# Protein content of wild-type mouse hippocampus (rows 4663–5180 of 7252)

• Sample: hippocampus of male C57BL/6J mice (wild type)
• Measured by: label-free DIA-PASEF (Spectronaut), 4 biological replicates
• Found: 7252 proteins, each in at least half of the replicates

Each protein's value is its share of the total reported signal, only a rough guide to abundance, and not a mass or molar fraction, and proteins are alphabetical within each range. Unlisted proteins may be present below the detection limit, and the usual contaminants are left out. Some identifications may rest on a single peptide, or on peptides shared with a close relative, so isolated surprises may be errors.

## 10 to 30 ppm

| gene | protein |
| --- | --- |
| 4933434E20Rik | Isoform of Q8R092, RIKEN cDNA 4933434E20 gene |
| 5730455P16Rik | Protein Njmu-R1 |
| Aaas | Aladin |
| Abca1 | Phospholipid-transporting ATPase ABCA1 |
| Abcc8 | ATP-binding cassette, sub-family C (CFTR/MRP), member 8 |
| Abcd1 | ATP-binding cassette sub-family D member 1 |
| Abl2 | Tyrosine-protein kinase ABL2 |
| Ablim3 | Actin-binding LIM protein 3 |
| Abraxas2 | BRISC complex subunit Abraxas 2 |
| Acad11 | Acyl-CoA dehydrogenase family member 11 |
| Acsl5 | Long-chain-fatty-acid--CoA ligase 5 |
| Adar | Double-stranded RNA-specific adenosine deaminase |
| Adck1 | AarF domain-containing protein kinase 1 |
| Adhfe1 | Hydroxyacid-oxoacid transhydrogenase, mitochondrial |
| Adra2a | Alpha-2A adrenergic receptor |
| Agps | Alkyldihydroxyacetonephosphate synthase, peroxisomal |
| Akt1s1 | Proline-rich AKT1 substrate 1 |
| Alkbh6 | Probable RNA/DNA demethylase ALKBH6 |
| Amfr | E3 ubiquitin-protein ligase AMFR |
| Anapc1 | Anaphase-promoting complex subunit 1 |
| Anapc7 | Anaphase-promoting complex subunit 7 |
| Ank1 | Ankyrin-1 |
| Ankmy2 | Ankyrin repeat and MYND domain-containing protein 2 |
| Ankrd28 | Serine/threonine-protein phosphatase 6 regulatory ankyrin repeat subunit A |
| Ankrd34b | Ankyrin repeat domain-containing protein 34B |
| Ankrd49 | Ankyrin repeat domain-containing protein 49 |
| Ankrd63 | Ankyrin repeat domain-containing protein 63 |
| Anxa4 | Annexin A4 |
| Apbb1 | Amyloid beta precursor protein binding family B member 1 |
| Apc | Isoform of Q61315, Adenomatosis polyposis coli |
| Apod | Apolipoprotein D |
| Apoh | Beta-2-glycoprotein 1 |
| Aqp1 | Aquaporin-1 |
| Arhgef10l | Rho guanine nucleotide exchange factor 10-like protein |
| Arhgef12 | Rho guanine nucleotide exchange factor 12 |
| Arhgef4 | Rho guanine nucleotide exchange factor 4 |
| Arih1 | E3 ubiquitin-protein ligase ARIH1 |
| Arl2bp | ADP-ribosylation factor-like protein 2-binding protein |
| Arrb2 | Beta-arrestin-2 |
| Atg16l1 | Autophagy-related protein 16-1 |
| Atg2b | Autophagy-related protein 2 homolog B |
| Atg4b | Isoform of Q8BGE6, Cysteine protease |
| Atrx | Transcriptional regulator ATRX |
| Atxn1 | Ataxin-1 |
| Atxn3 | Ataxin-3 |
| Aup1 | Lipid droplet-regulating VLDL assembly factor AUP1 |
| Bag1 | BAG family molecular chaperone regulator 1 |
| Bcam | Basal cell adhesion molecule |
| Bcl7b | B-cell CLL/lymphoma 7 protein family member B |
| Bloc1s2 | Biogenesis of lysosome-related organelles complex 1 subunit 2 |
| Brcc3 | Lys-63-specific deubiquitinase BRCC36 |
| Bsdc1 | BSD domain-containing protein 1 |
| C1ql3 | Complement C1q-like protein 3 |
| C9orf72 | Guanine nucleotide exchange factor C9orf72 homolog |
| Ca1 | Carbonic anhydrase 1 |
| Ca10 | Carbonic anhydrase-related protein 10 |
| Cad | Multifunctional protein CAD |
| Cand2 | Cullin-associated NEDD8-dissociated protein 2 |
| Capg | Isoform of P24452, Capping protein (Actin filament), gelsolin-like |
| Cbln1 | Cerebellin-1 |
| Ccdc141 | Coiled-coil domain-containing protein 141 |
| Ccdc25 | Coiled-coil domain-containing protein 25 |
| Ccdc85b | Coiled-coil domain-containing protein 85B |
| Ccs | Copper chaperone for superoxide dismutase |
| Cda | Cytidine deaminase |
| Cdc23 | Cell division cycle protein 23 homolog |
| Cdc26 | Anaphase-promoting complex subunit CDC26 |
| Cdc5l | Cell division cycle 5-like protein |
| Cdh10 | Cadherin-10 |
| Cdk5r1 | Cyclin-dependent kinase 5 activator 1 |
| Cdkl5 | Isoform of Q3UTQ8, Cyclin-dependent kinase-like 5 |
| Cdkn1b | Cyclin-dependent kinase inhibitor 1B |
| Cdr2l | Cerebellar degeneration-related protein 2-like |
| Cfap298 | Cilia- and flagella-associated protein 298 |
| Cfd | Complement factor D |
| Chd2 | Chromodomain-helicase-DNA-binding protein 2 |
| Cherp | Calcium homeostasis endoplasmic reticulum protein |
| Chka | Choline kinase alpha |
| Chmp1a | Charged multivesicular body protein 1a |
| Chmp2b | Charged multivesicular body protein 2b |
| Ciao3 | Cytosolic iron-sulfur assembly component 3 |
| Clcn4 | H(+)/Cl(-) exchange transporter 4 |
| Clec16a | Protein CLEC16A |
| Cmc4 | Cx9C motif-containing protein 4 |
| Cntnap4 | Contactin-associated protein-like 4 |
| Coa6 | Cytochrome c oxidase assembly factor 6 homolog |
| Cog2 | Conserved oligomeric Golgi complex subunit 2 |
| Cog3 | Isoform of Q8CI04, Conserved oligomeric Golgi complex subunit 3 |
| Cog4 | Conserved oligomeric Golgi complex subunit 4 |
| Cog6 | Isoform of Q8R3I3, Conserved oligomeric Golgi complex subunit 6 |
| Cog7 | Conserved oligomeric Golgi complex subunit 7 |
| Col18a1 | Collagen alpha-1(XVIII) chain |
| Commd10 | COMM domain-containing protein 10 |
| Commd5 | Isoform of Q8R395, COMM domain-containing protein 5 |
| Cpped1 | Serine/threonine-protein phosphatase CPPED1 |
| Cpsf1 | Cleavage and polyadenylation specificity factor subunit 1 |
| Cpsf2 | Cleavage and polyadenylation specificity factor subunit 2 |
| Cpsf3 | Cleavage and polyadenylation specificity factor subunit 3 |
| Cptp | Ceramide-1-phosphate transfer protein |
| Crhbp | Corticotropin-releasing factor-binding protein |
| Csmd3 | CUB and sushi domain-containing protein 3 |
| Csnk1g3 | Casein kinase I isoform gamma-3 |
| Cstf2t | Cleavage stimulation factor subunit 2 tau variant |
| Ctdnep1 | CTD nuclear envelope phosphatase 1 |
| Ctif | Isoform of Q6PEE2, CBP80/20-dependent translation initiation factor |
| Ctps2 | CTP synthase 2 |
| Ctu1 | Cytoplasmic tRNA 2-thiolation protein 1 |
| Cwc27 | Spliceosome-associated protein CWC27 homolog |
| Cyb561 | Transmembrane ascorbate-dependent reductase CYB561 |
| Cyp2j9 | Cytochrome P450 CYP2J9 |
| Cyp51a1 | Lanosterol 14-alpha demethylase |
| Cyth1 | Cytohesin-1 |
| D3Ertd751e | UPF0462 protein C4orf33 homolog |
| Dab1 | Disabled homolog 1 |
| Daglb | Diacylglycerol lipase-beta |
| Dcaf6 | DDB1- and CUL4-associated factor 6 |
| Dcun1d3 | DCN1-like protein 3 |
| Ddrgk1 | DDRGK domain-containing protein 1 |
| Ddx20 | Probable ATP-dependent RNA helicase DDX20 |
| Dennd5b | DENN domain-containing protein 5B |
| Dhps | Deoxyhypusine synthase |
| Dhx29 | ATP-dependent RNA helicase DHX29 |
| Dhx36 | ATP-dependent DNA/RNA helicase DHX36 |
| Dnajc2 | DnaJ homolog subfamily C member 2 |
| Dnajc8 | DnaJ homolog subfamily C member 8 |
| Dner | Delta and Notch-like epidermal growth factor-related receptor |
| Dtnb | Dystrobrevin beta |
| Dut | Deoxyuridine 5'-triphosphate nucleotidohydrolase |
| Dym | Dymeclin |
| Dynll2 | Dynein light chain 2, cytoplasmic |
| Ears2 | Nondiscriminating glutamyl-tRNA synthetase EARS2, mitochondrial |
| Eefsec | Selenocysteine-specific elongation factor |
| Egfr | Epidermal growth factor receptor |
| Egr3 | Early growth response protein 3 |
| Eif2ak2 | Interferon-induced, double-stranded RNA-activated protein kinase |
| Eif2b3 | Eukaryotic translation initiation factor 2B, subunit 3 |
| Eif2d | Eukaryotic translation initiation factor 2D |
| Eif2s3y | Eukaryotic translation initiation factor 2 subunit 3, Y-linked |
| Eif3h | Eukaryotic translation initiation factor 3 subunit H |
| Eif4ebp2 | Eukaryotic translation initiation factor 4E-binding protein 2 |
| Eif4g3 | Isoform of Q80XI3, Eukaryotic translation initiation factor 4 gamma 3 |
| Elp6 | Elongator complex protein 6 |
| Eml1 | Echinoderm microtubule-associated protein-like 1 |
| Endog | Endonuclease G, mitochondrial |
| Eps8l2 | Epidermal growth factor receptor kinase substrate 8-like protein 2 |
| Ercc2 | General transcription and DNA repair factor IIH helicase subunit XPD |
| Exosc1 | Exosome complex component CSL4 |
| Exosc5 | Exosome complex component RRP46 |
| Fads2 | Acyl-CoA 6-desaturase |
| Fam171b | Protein FAM171B |
| Fbxl17 | F-box/LRR-repeat protein 17 |
| Fbxo22 | F-box only protein 22 |
| Fcgrt | IgG receptor FcRn large subunit p51 |
| Fen1 | Flap endonuclease 1 |
| Flnb | Filamin-B |
| Flnc | Filamin-C |
| Foxred1 | FAD-dependent oxidoreductase domain-containing protein 1 |
| Frmd8 | FERM domain-containing protein 8 |
| Gabra4 | Gamma-aminobutyric acid receptor subunit alpha-4 |
| Gabra6 | Gamma-aminobutyric acid receptor subunit alpha-6 |
| Galc | Galactocerebrosidase |
| Galns | N-acetylgalactosamine-6-sulfatase |
| Galnt17 | Polypeptide N-acetylgalactosaminyltransferase 17 |
| Gc | Vitamin D-binding protein |
| Gfm2 | Ribosome-releasing factor 2, mitochondrial |
| Gfod1 | Glucose-fructose oxidoreductase domain-containing protein 1 |
| Gfpt1 | Glutamine--fructose-6-phosphate aminotransferase [isomerizing] 1 |
| Gfus | GDP-L-fucose synthase |
| Ggt1 | Glutathione hydrolase 1 proenzyme |
| Gm21985 | Predicted gene 21985 |
| Gmip | GEM-interacting protein |
| GOLGA7B | Golgin subfamily A member 7B |
| Golph3 | Golgi phosphoprotein 3 |
| Golt1b | Vesicle transport protein GOT1B |
| Gpr26 | G-protein coupled receptor 26 |
| Gramd1a | Protein Aster-A |
| Gria4 | Glutamate receptor 4 |
| Grid2 | Glutamate receptor ionotropic, delta-2 |
| Grip2 | Glutamate receptor-interacting protein 2 |
| Gsdme | Gasdermin-E |
| Gstt3 | Glutathione S-transferase theta-3 |
| Gtf3c3 | General transcription factor IIIC, polypeptide 3 |
| Gtf3c5 | General transcription factor 3C polypeptide 5 |
| Gtpbp8 | GTP-binding protein 8 |
| Gusb | Beta-glucuronidase |
| Hemk2 | Methyltransferase HEMK2 |
| Heph | Hephaestin |
| Hexim1 | Protein HEXIM1 |
| Hm13 | Signal peptide peptidase |
| Hmbs | Porphobilinogen deaminase |
| Hmg20a | High mobility group protein 20A |
| Hsd17b7 | 3-keto-steroid reductase/17-beta-hydroxysteroid dehydrogenase 7 |
| Hspa12b | Heat shock 70 kDa protein 12B |
| Hypk | Huntingtin-interacting protein K |
| Ids | Iduronate 2-sulfatase |
| Igkc | Immunoglobulin kappa constant |
| Igsf3 | Immunoglobulin superfamily member 3 |
| Il1rap | Interleukin-1 receptor accessory protein |
| Il33 | Interleukin-33 |
| Ilvbl | 2-hydroxyacyl-CoA lyase 2 |
| Inppl1 | Phosphatidylinositol 3,4,5-trisphosphate 5-phosphatase 2 |
| Iqce | IQ domain-containing protein E |
| Irf2bp1 | Interferon regulatory factor 2-binding protein 1 |
| Irgm1 | Immunity-related GTPase family M protein 1 |
| Itga7 | Integrin alpha-7 |
| Itih5 | Inter-alpha-trypsin inhibitor heavy chain H5 |
| Itpr2 | Inositol 1,4,5-trisphosphate-gated calcium channel ITPR2 |
| Jakmip3 | Janus kinase and microtubule-interacting protein 3 |
| Jcad | Junctional cadherin 5-associated protein |
| Jph1 | Junctophilin-1 |
| Jpt2 | Jupiter microtubule associated homolog 2 |
| Kat7 | Histone acetyltransferase KAT7 |
| Katnb1 | Katanin p80 WD40 repeat-containing subunit B1 |
| Kcnab3 | Isoform of P97382, Potassium voltage-gated channel, shaker-related subfamily, beta member 3 |
| Kcnb1 | Potassium voltage-gated channel subfamily B member 1 |
| Kcne5 | Potassium voltage-gated channel subfamily E regulatory beta subunit 5 |
| Kcnq5 | Potassium voltage-gated channel subfamily KQT member 5 |
| Kctd13 | BTB/POZ domain-containing adapter for CUL3-mediated RhoA degradation protein 1 |
| Kdm2a | Lysine-specific demethylase 2A |
| Klhl9 | Kelch-like protein 9 |
| Kng1 | Kininogen-1 |
| Larp4 | La-related protein 4 |
| Ldah | Lipid droplet-associated hydrolase |
| Lias | Lipoyl synthase, mitochondrial |
| Limk1 | LIM domain kinase 1 |
| Lmbrd2 | G-protein coupled receptor-associated protein LMBRD2 |
| Lpcat1 | Lysophosphatidylcholine acyltransferase 1 |
| Lpp | Lipoma-preferred partner homolog |
| Lrrc4 | Leucine-rich repeat-containing protein 4 |
| Lrrc4c | Leucine-rich repeat-containing protein 4C |
| Lrrc75a | Leucine-rich repeat-containing protein 75A |
| Lrrc8d | Volume-regulated anion channel subunit LRRC8D |
| Lrrfip2 | Isoform of Q91WK0, Leucine-rich repeat flightless-interacting protein 2 |
| Lrrtm4 | Leucine-rich repeat transmembrane neuronal protein 4 |
| Lum | Lumican |
| Lyn | Tyrosine-protein kinase Lyn |
| Lyrm7 | Complex III assembly factor LYRM7 |
| Lyrm9 | LYR motif-containing protein 9 |
| Magi3 | Membrane-associated guanylate kinase, WW and PDZ domain-containing protein 3 |
| Man2b1 | Lysosomal alpha-mannosidase |
| Map3k10 | Mitogen-activated protein kinase kinase kinase 10 |
| Map9 | Microtubule-associated protein 9 |
| Mb21d2 | Isoform of Q8C525, MCG125361, isoform CRA_a |
| Mbd3 | Methyl-CpG-binding domain protein 3 |
| Mbp | Isoform of P04370, Myelin basic protein |
| Mctp1 | Multiple C2 and transmembrane domain-containing protein 1 |
| Mef2d | Myocyte-specific enhancer factor 2D |
| Mfap1a/Mfap1b | Microfibrillar-associated protein 1A |
| Mia2 | Melanoma inhibitory activity protein 2 |
| Mib1 | E3 ubiquitin-protein ligase MIB1 |
| Mid1ip1 | Mid1-interacting protein 1 |
| Mkrn2 | E3 ubiquitin-protein ligase makorin-2 |
| Mllt11 | Protein AF1q |
| Mmaa | Methylmalonic aciduria type A homolog, mitochondrial |
| Mob1b/Mob1a | MOB kinase activator 1B |
| Mon2 | Protein MON2 homolog |
| Mrpl15 | Large ribosomal subunit protein uL15m |
| Mrpl19 | Large ribosomal subunit protein bL19m |
| Mrpl30 | Large ribosomal subunit protein uL30m |
| Mrpl41 | Large ribosomal subunit protein mL41 |
| Mrpl42 | Large ribosomal subunit protein mL42 |
| Mrpl55 | Large ribosomal subunit protein mL55 |
| Mrpl57 | Large ribosomal subunit protein mL63 |
| Mrps12 | Small ribosomal subunit protein uS12m |
| Mrps2 | Small ribosomal subunit protein uS2m |
| Mrps36 | Isoform of Q9CQX8, 28S ribosomal protein S36, mitochondrial |
| Mrps6 | Small ribosomal subunit protein bS6m |
| Msto1 | Protein misato homolog 1 |
| Mta3 | Metastasis-associated protein MTA3 |
| Mtmr12 | Myotubularin-related protein 12 |
| Mtmr2 | Phosphatidylinositol-3,5-bisphosphate 3-phosphatase MTMR2 |
| Mvp | Isoform of Q9EQK5, Major vault protein |
| Mybbp1a | Myb-binding protein 1A |
| Mycbp2 | E3 ubiquitin-protein ligase MYCBP2 |
| Myorg | Myogenesis-regulating glycosidase |
| Nacc2 | Nucleus accumbens-associated protein 2 |
| Nbas | Neuroblastoma-amplified sequence |
| Ncoa1 | Nuclear receptor coactivator 1 |
| Ndn | Necdin |
| Nek7 | Serine/threonine-protein kinase Nek7 |
| Neurl4 | Neuralized-like protein 4 |
| Nhlrc3 | NHL repeat-containing protein 3 |
| Nmnat3 | Nicotinamide/nicotinic acid mononucleotide adenylyltransferase 3 |
| Noct | Nocturnin |
| Nolc1 | Nucleolar and coiled-body phosphoprotein 1 |
| Nos1ap | Carboxyl-terminal PDZ ligand of neuronal nitric oxide synthase protein |
| Npc1 | NPC intracellular cholesterol transporter 1 |
| Npdc1 | Neural proliferation differentiation and control protein 1 |
| Nptx2 | Neuronal pentraxin-2 |
| Nt5c1a | Cytosolic 5'-nucleotidase 1A |
| Nubp1 | Cytosolic Fe-S cluster assembly factor NUBP1 |
| Nup153 | Nuclear pore complex protein Nup153 |
| Nup155 | Nuclear pore complex protein Nup155 |
| Nup37 | Nucleoporin Nup37 |
| Nup58 | Nucleoporin p58/p45 |
| Nxf1 | Nuclear RNA export factor 1 |
| Nyap2 | Neuronal tyrosine-phosphorylated phosphoinositide-3-kinase adapter 2 |
| Olfm2 | Noelin-2 |
| Otud4 | OTU domain-containing protein 4 |
| Otud6b | Deubiquitinase OTUD6B |
| Paat | ATPase PAAT |
| Pard6b | Partitioning defective 6 homolog beta |
| Pars2 | Probable proline--tRNA ligase, mitochondrial |
| Parvb | Beta-parvin |
| Pcdh19 | Protocadherin-19 |
| Pcdh7 | Isoform of A0A0A6YY83, Protocadherin 7 |
| Pcdh8 | Protocadherin-8 |
| Pcdhgc3 | Protocadherin gamma C3 |
| Pcmtd1 | Protein-L-isoaspartate O-methyltransferase domain-containing protein 1 |
| Pcna | Proliferating cell nuclear antigen |
| Pde10a | cAMP and cAMP-inhibited cGMP 3',5'-cyclic phosphodiesterase 10A |
| Pde4d | Isoform of Q01063, Phosphodiesterase |
| Pdlim1 | PDZ and LIM domain protein 1 |
| Penk | Proenkephalin-A |
| Pex1 | Peroxisomal ATPase PEX1 |
| Pgam5 | Serine/threonine-protein phosphatase PGAM5, mitochondrial |
| Pgap1 | GPI inositol-deacylase |
| Pgm2 | Phosphopentomutase |
| Phlpp1 | PH domain leucine-rich repeat-containing protein phosphatase 1 |
| Pik3r4 | Phosphoinositide 3-kinase regulatory subunit 4 |
| Pikfyve | 1-phosphatidylinositol 3-phosphate 5-kinase |
| Pkig | Isoform of O70139, cAMP-dependent protein kinase inhibitor gamma |
| Pkp2 | Plakophilin-2 |
| Pla2g7 | Platelet-activating factor acetylhydrolase |
| Plcd3 | 1-phosphatidylinositol 4,5-bisphosphate phosphodiesterase delta-3 |
| Plekha6 | Pleckstrin homology domain-containing family A member 6 |
| Plxnd1 | Plexin-D1 |
| Pmch | Pro-MCH |
| Podxl2 | Podocalyxin-like protein 2 |
| Polr2b | DNA-directed RNA polymerase II subunit RPB2 |
| Ppat | Amidophosphoribosyltransferase |
| Ppcs | Phosphopantothenate--cysteine ligase |
| Ppm1l | Protein phosphatase 1L |
| Ppp1r3f | Protein phosphatase 1 regulatory subunit 3F |
| Prcp | Lysosomal Pro-X carboxypeptidase |
| Prkci | Protein kinase C iota type |
| Prpf31 | U4/U6 small nuclear ribonucleoprotein Prp31 |
| Prpf40a | Pre-mRNA-processing factor 40 homolog A |
| Psd2 | PH and SEC7 domain-containing protein 2 |
| Psmd14 | 26S proteasome non-ATPase regulatory subunit 14 |
| Ptgfrn | Prostaglandin F2 receptor negative regulator |
| Ptpn2 | Tyrosine-protein phosphatase non-receptor type 2 |
| Ptpn3 | Tyrosine-protein phosphatase non-receptor type 3 |
| Ptpn4 | Tyrosine-protein phosphatase non-receptor type 4 |
| Ptprr | Receptor-type tyrosine-protein phosphatase R |
| Pxn | Paxillin |
| Q32M26 | Uncharacterized protein C11orf87 homolog |
| Q3TQI7 | Splicing factor C9orf78 homolog |
| Q9D7E4 | UPF0449 protein C19orf25 homolog |
| R3hdm1 | R3H domain-containing 1 |
| Rapgef1 | Isoform of Q3UHC1, Rap guanine nucleotide exchange factor (GEF) 1 |
| Rapgef6 | Isoform of Q5NCJ1, Rap guanine nucleotide exchange factor (GEF) 6 |
| Rars2 | Probable arginine--tRNA ligase, mitochondrial |
| Rasgef1a | Isoform of A0A0N4SVR5, RasGEF domain family, member 1A |
| Rb1cc1 | RB1-inducible coiled-coil protein 1 |
| Rbck1 | RanBP-type and C3HC4-type zinc finger-containing protein 1 |
| Rbm10 | RNA-binding protein 10 |
| Rbm17 | Splicing factor 45 |
| Rbm6 | RNA-binding motif protein 6 |
| Rbsn | Rabenosyn-5 |
| Rdh10 | Retinol dehydrogenase 10 |
| Rdh13 | Retinol dehydrogenase 13 |
| Rell2 | RELT-like protein 2 |
| Renbp | N-acylglucosamine 2-epimerase |
| Rftn1 | Raftlin |
| Rgs12 | Regulator of G-protein signaling 12 |
| Rigi | Antiviral innate immune response receptor RIG-I |
| Rims2 | Isoform of Q9EQZ7, Regulating synaptic membrane exocytosis 2 |
| Rin1 | Isoform of Q921Q7, Ras and Rab interactor 1 |
| Rnf112 | RING finger protein 112 |
| Rnf2 | E3 ubiquitin-protein ligase RING2 |
| Rnf25 | E3 ubiquitin-protein ligase RNF25 |
| Rnf31 | E3 ubiquitin-protein ligase RNF31 |
| RO60 | RNA-binding protein Ro60 |
| Robo1 | Roundabout homolog 1 |
| Robo2 | Roundabout homolog 2 |
| Rp2 | Protein XRP2 |
| Rprd1a | Regulation of nuclear pre-mRNA domain-containing protein 1A |
| Rps6ka5 | Ribosomal protein S6 kinase alpha-5 |
| Rps6kc1 | Ribosomal protein S6 kinase delta-1 |
| Rragb | Ras-related GTP-binding protein B |
| Rtn2 | Reticulon-2 |
| Rtn4rl1 | Reticulon-4 receptor-like 1 |
| Ryr3 | Ryanodine receptor 3 |
| Sardh | Sarcosine dehydrogenase, mitochondrial |
| Scamp2 | Secretory carrier-associated membrane protein 2 |
| Scly | Selenocysteine lyase |
| Sdc2 | Syndecan-2 |
| Septin10 | Septin-10 |
| Sez6 | Seizure protein 6 |
| Sf3a2 | Isoform of Q62203, Splicing factor 3A subunit 2 |
| Sh2d3c | SH2 domain-containing protein 3C |
| Shd | SH2 domain-containing adapter protein D |
| Sirt3 | NAD-dependent protein deacetylase sirtuin-3 |
| Sirt5 | NAD-dependent protein deacylase sirtuin-5, mitochondrial |
| Slc13a5 | Na(+)/citrate cotransporter |
| Slc1a1 | Excitatory amino acid transporter 3 |
| Slc25a16 | Solute carrier family 25 member 16 |
| Slc25a17 | Peroxisomal membrane protein PMP34 |
| Slc25a42 | Mitochondrial coenzyme A transporter SLC25A42 |
| Slc27a3 | Long-chain fatty acid transport protein 3 |
| Slc35b1 | Solute carrier family 35 member B1 |
| Slc38a2 | Sodium-coupled neutral amino acid symporter 2 |
| Slc39a6 | Zinc transporter ZIP6 |
| Smad4 | Mothers against decapentaplegic homolog 4 |
| Smarcd3 | SWI/SNF-related matrix-associated actin-dependent regulator of chromatin subfamily D member 3 |
| Smpd2 | Sphingomyelin phosphodiesterase 2 |
| Smpdl3b | Acid sphingomyelinase-like phosphodiesterase 3b |
| Sorcs2 | VPS10 domain-containing receptor SorCS2 |
| Sorl1 | Sortilin-related receptor |
| Sos2 | Son of sevenless homolog 2 |
| Sowaha | Ankyrin repeat domain-containing protein SOWAHA |
| Sox2 | Transcription factor SOX-2 |
| Spata2 | Spermatogenesis-associated protein 2 |
| Spg21 | Maspardin |
| Spg7 | Mitochondrial inner membrane m-AAA protease component paraplegin |
| Spock2 | Testican-2 |
| Srsf11 | Serine/arginine-rich-splicing factor 11 |
| Ssbp2 | Single-stranded DNA-binding protein 2 |
| Stag2 | Cohesin subunit SA-2 |
| Stambpl1 | AMSH-like protease |
| Stard3nl | STARD3 N-terminal-like protein |
| Stk17b | Serine/threonine-protein kinase 17B |
| Stx17 | Syntaxin-17 |
| Stx18 | Syntaxin-18 |
| Stxbp2 | Syntaxin-binding protein 2 |
| Sugp2 | SURP and G-patch domain-containing protein 2 |
| Syne2 | Nesprin-2 |
| Syt5 | Synaptotagmin-5 |
| Tafa2 | Chemokine-like protein TAFA-2 |
| Tbc1d19 | TBC1 domain family, member 19 |
| Tbc1d23 | TBC1 domain family member 23 |
| Tbc1d5 | TBC1 domain family member 5 |
| Tbc1d9b | TBC1 domain family member 9B |
| Tbcc | Isoform of Q8VCN9, Tubulin-specific Chaperone C |
| Tbce | Tubulin-specific chaperone E |
| Tbk1 | Serine/threonine-protein kinase TBK1 |
| Tbl1x | F-box-like/WD repeat-containing protein TBL1X |
| Tbl2 | Transducin beta-like protein 2 |
| Tbr1 | T-box brain protein 1 |
| Tbrg4 | FAST kinase domain-containing protein 4 |
| Tcf4 | Transcription factor 4 |
| Tenm3 | Teneurin-3 |
| Thbs4 | Thrombospondin-4 |
| Thoc1 | THO complex subunit 1 |
| Thumpd3 | tRNA (guanine(6)-N(2))-methyltransferase THUMP3 |
| Tia1 | Cytotoxic granule associated RNA binding protein TIA1 |
| Timmdc1 | Complex I assembly factor TIMMDC1, mitochondrial |
| Tm2d2 | TM2 domain-containing protein 2 |
| Tmem143 | Transmembrane protein 143 |
| Tmem151a | Transmembrane protein 151A |
| Tmem177 | Transmembrane protein 177 |
| Tmem186 | Transmembrane protein 186 |
| Tmem229a | Transmembrane protein 229A |
| Tmem87a | Transmembrane protein 87A |
| Tnfrsf21 | Tumor necrosis factor receptor superfamily member 21 |
| Tns3 | Tensin-3 |
| Tor1aip1 | Torsin-1A-interacting protein 1 |
| Tp53bp1 | TP53-binding protein 1 |
| Tpbg | Trophoblast glycoprotein |
| Tpgs2 | Tubulin polyglutamylase complex subunit 2 |
| Tpr | Isoform of F6ZDS4, Nuclear pore complex-associated intranuclear coiled-coil protein TPR |
| Trafd1 | TRAF-type zinc finger domain-containing protein 1 |
| Trak1 | Trafficking kinesin-binding protein 1 |
| Trmt61a | tRNA (adenine(58)-N(1))-methyltransferase catalytic subunit TRMT61A |
| Trp53rka | non-specific serine/threonine protein kinase |
| Tsc22d2 | TSC22 domain family protein 2 |
| Tspan5 | Tetraspanin-5 |
| Tspyl5 | Testis-specific Y-encoded-like protein 5 |
| Ttbk1 | Tau-tubulin kinase 1 |
| Tyro3 | Tyrosine-protein kinase receptor TYRO3 |
| Ubald1 | UBA-like domain-containing protein 1 |
| Ube2g2 | Ubiquitin-conjugating enzyme E2 G2 |
| Ube3b | Ubiquitin-protein ligase E3B |
| Ube3c | Ubiquitin-protein ligase E3C |
| Ubl7 | Ubiquitin-like protein 7 |
| Ufl1 | E3 UFM1-protein ligase 1 |
| Usp15 | Ubiquitin carboxyl-terminal hydrolase 15 |
| Usp35 | Ubiquitin-specific peptidase 35 |
| Utrn | Utrophin |
| Vamp7 | Vesicle-associated membrane protein 7 |
| Vars2 | Valine--tRNA ligase, mitochondrial |
| Vma22 | Vacuolar ATPase assembly protein VMA22 |
| Vps33b | Vacuolar protein sorting-associated protein 33B |
| Vps37c | Vacuolar protein sorting-associated protein 37C |
| Vps41 | Vacuolar protein sorting-associated protein 41 homolog |
| Vps72 | Vacuolar protein sorting-associated protein 72 homolog |
| Vrk3 | Serine/threonine-protein kinase VRK3 |
| Vtn | Vitronectin |
| Vwa1 | von Willebrand factor A domain-containing protein 1 |
| Wasf2 | Actin-binding protein WASF2 |
| Wbp11 | WW domain-binding protein 11 |
| Wdr12 | Ribosome biogenesis protein WDR12 |
| Wdr26 | WD repeat-containing protein 26 |
| Wdtc1 | WD and tetratricopeptide repeats protein 1 |
| Wnk3 | Serine/threonine-protein kinase WNK3 |
| Wwox | WW domain-containing oxidoreductase |
| Xpo6 | Exportin-6 |
| Ybx1 | Y-box-binding protein 1 |
| Yif1b | Protein YIF1B |
| Ythdc2 | 3'-5' RNA helicase YTHDC2 |
| Ythdf3 | YTH domain-containing family protein 3 |
| Zbtb20 | Zinc finger and BTB domain-containing protein 20 |
| Zbtb8os | Protein archease |
| Zc3h4 | Zinc finger CCCH domain-containing protein 4 |
| Zc3hc1 | Zinc finger C3HC-type protein 1 |
| Zcchc17 | Zinc finger CCHC domain-containing protein 17 |
| Zeb2 | Zinc finger E-box-binding homeobox 2 |
| Zfand2b | AN1-type zinc finger protein 2B |
| Zfp638 | Isoform of Q61464, Zinc finger protein 638 |
| Zfp947 | Predicted gene, EG210853 |
| Zfpl1 | Zinc finger protein-like 1 |
| Zfr | Zinc finger RNA-binding protein |
| Zfyve21 | Zinc finger FYVE domain-containing protein 21 |
| Znf330 | Zinc finger protein 330 |
| Znrd2 | Protein ZNRD2 |
| Znrf2 | E3 ubiquitin-protein ligase ZNRF2 |
| Zw10 | Centromere/kinetochore protein zw10 homolog |